== PE O-24:1_20:4 ==

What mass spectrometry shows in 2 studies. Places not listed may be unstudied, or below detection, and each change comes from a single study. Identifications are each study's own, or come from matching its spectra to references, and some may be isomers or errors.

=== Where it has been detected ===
MIA PaCa-2 cells (Homo sapiens): 1 study
adrenal gland (Mus musculus): 1 study

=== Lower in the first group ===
human MiaPaCa2 pancreatic cancer cells | gemcitabine-resistant vs control | 2.1-fold (n=3)